## Schizosaccharomyces pombe hsp78 (Heat shock protein 78, mitochondrial)

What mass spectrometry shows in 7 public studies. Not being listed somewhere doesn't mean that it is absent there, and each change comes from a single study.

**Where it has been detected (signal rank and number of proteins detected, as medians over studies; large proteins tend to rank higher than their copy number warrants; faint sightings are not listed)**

  cultured cells	#580 of 1800 (4 studies, 410 to 650)

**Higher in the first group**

  phosphate-free medium for 4 h vs before starvation, in Schizosaccharomyces pombe whole-cell lysates: 1.6-fold
  phosphate-free medium for 8 h vs before starvation, in Schizosaccharomyces pombe whole-cell lysates: 1.7-fold
  phosphate-free medium for 12 h vs before starvation, in Schizosaccharomyces pombe whole-cell lysates: 1.7-fold
  phosphate-free medium for 24 h vs before starvation, in Schizosaccharomyces pombe whole-cell lysates: 2-fold
  phosphate starvation for 12 h vs phosphate-replete medium, in culture medium of Schizosaccharomyces pombe cells grown in defined synthetic medium for 12 h: 2.5-fold (n=3)

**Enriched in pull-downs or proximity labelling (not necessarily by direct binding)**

  Epe1-GFP pull-down vs untagged control, in anti-GFP pull-downs from Schizosaccharomyces pombe cells: 4.8-fold (n=3)